# Mus musculus Klhdc7a Kelch domain-containing protein 7A

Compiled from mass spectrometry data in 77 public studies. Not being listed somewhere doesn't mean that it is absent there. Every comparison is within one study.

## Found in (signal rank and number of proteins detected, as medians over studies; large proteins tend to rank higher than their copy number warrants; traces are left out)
brown adipose tissue  no. 970 of 4300 (11 studies, middle half 820 to 1200)
adipose tissue  no. 1400 of 6500 (1 study)
podocytes  no. 1600 of 7400 (1 study)
submandibular gland  no. 1400 of 3900 (1 study)
kidney tubules  no. 2000 of 6100 (2 studies, 1900 to 2100)
subcutaneous adipose tissue  no. 2100 of 6200 (2 studies, 1900 to 2200)
visceral adipose tissue  no. 2300 of 6300 (2 studies, 2000 to 2500)
sublingual gland  no. 1800 of 3900 (1 study)
kidney  no. 2200 of 5500 (20 studies, middle half 1800 to 2600)
gonadal white adipocytes  no. 2700 of 7600 (1 study)
gonadal adipose tissue  no. 2600 of 6400 (1 study)
subcutaneous white adipose tissue  no. 2700 of 6100 (3 studies, 2600 to 3000)
glomerulus  no. 2900 of 7200 (2 studies, 2200 to 3600)
epididymal white adipose tissue  no. 2800 of 5500 (4 studies, 2400 to 3100)
astrocytes  no. 3100 of 6200 (1 study)
liver  no. 3600 of 6500 (21 studies, middle half 2700 to 4000)
dentate gyrus  no. 3300 of 4700 (1 study)
hepatocytes  no. 4100 of 7100 (2 studies, 3700 to 4500)
glomeruli  no. 4900 of 9700 (1 study)
cerebral cortex  no. 4300 of 6300 (1 study)
striatum  no. 5200 of 8300 (2 studies, 5100 to 5200)
stomach  no. 5100 of 7700 (1 study)
thymus  no. 5200 of 8000 (1 study)
hepatoma cells  no. 5500 of 8600 (1 study)
brain  no. 5800 of 9700 (2 studies, 5500 to 6200)

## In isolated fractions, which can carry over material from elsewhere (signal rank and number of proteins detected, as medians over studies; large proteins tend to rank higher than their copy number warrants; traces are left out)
brown adipose tissue, mitochondria  no. 410 of 2700 (2 studies, 340 to 480)
gonadal white adipocytes, culture medium  no. 1800 of 6900 (1 study)

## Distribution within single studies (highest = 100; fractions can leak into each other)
kidney 100, liver 42, brain 30
gonadal adipose tissue 100, kidney 86, subcutaneous white adipose tissue 80, liver 37, down to stomach 20

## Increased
4 weeks vs 1 week of age [brain of C57BL/6J mice]: quantified only in 4 weeks (n=9)
ethanol vs untreated, in Bbs4 knockout cells [mouse kidney medullary (KM) cells]: quantified only in Bbs4 KO EtOH (n=3)
NPLC0393 vs no NPLC0393, both with CCl4 [liver of male C57BL/6 mice]: 1.5x (n=3)
high-fat diet vs normal chow diet [liver of mice]: 1.6x (n=8)
cold (5 °C) vs thermoneutral (30 °C), 3 weeks [subcutaneous white adipose tissue of male C57BL/6J mice]: 1.5x (n=5)

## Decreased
high-fat diet vs normal chow diet [interscapular brown adipose tissue of mice]: 1.4x (n=4)
wild-type C. rodentium-attached cells (6 dpi) vs uninfected [EpCAM+ colonic epithelial cells sorted from distal colon of C57BL/6 mice]: 1.6x (n=3)
medium from Atg7 knockout adipocytes vs medium from wild type adipocytes, both on high-fat diet [medium conditioned for 24 h by gonadal white adipose tissue adipocytes from high-fat-diet-fed mice]: 2.3x (n=4)
CCl4 vs olive oil control [liver of male C57BL/6 mice]: 1.8x (n=3)

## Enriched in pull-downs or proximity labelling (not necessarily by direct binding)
PSD95-TurboID in stratum radiatum vs control TurboID [biotinylated proteins captured from hippocampal CA1 of mice]: quantified only in Stratum radiatum (n=4)

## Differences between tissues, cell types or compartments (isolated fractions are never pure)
kidney vs brain [Mus musculus]: 3.3x higher (n=2)
kidney vs liver, ZT4 [Mus musculus nuclear extract]: 2.7x higher (n=3)
kidney vs liver, ZT7 [Mus musculus nuclear extract]: 2.9x higher (n=3)
kidney vs liver, ZT10 [Mus musculus nuclear extract]: 4.8x higher (n=3)
lung vs kidney [Mus musculus]: quantified only in kidney (n=3)

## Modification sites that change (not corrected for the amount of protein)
S122 phosphorylation (A2APT9): pilocarpine-induced status epilepticus vs mock treatment, both 4 h after, diazepam given to both [hippocampus of adult male C57BL/6N mice]: 1.8x higher (n=4)
S125 phosphorylation (A2APT9): pilocarpine-induced status epilepticus vs mock treatment, both 4 h after, diazepam given to both [hippocampus of adult male C57BL/6N mice]: 2x higher (n=4)
S350 phosphorylation (A2APT9): 6 h of epiblast-like cell induction vs untreated [mouse embryonic stem cells (E14TG2a) differentiated towards epiblast-like cells]: quantified only in 6 h (n=4)
S350 phosphorylation (A2APT9): 72 h of epiblast-like cell induction vs untreated [mouse embryonic stem cells (E14TG2a) differentiated towards epiblast-like cells]: quantified only in 72 h (n=4)
S361 phosphorylation (A2APT9): long-acting glucagon analogue vs vehicle, chow diet [liver of mice]: 3.8x lower (n=4)
S361 phosphorylation (A2APT9): long-acting glucagon analogue vs vehicle, wild type on high-fat diet [liver of mice]: 3.5x lower (n=4)
S361 phosphorylation (A2APT9): Fgfr2 lacking exon 18 overexpression vs GFP [mouse NMuMG mammary epithelial cells stably expressing the indicated construct]: quantified only in GFP control (n=4)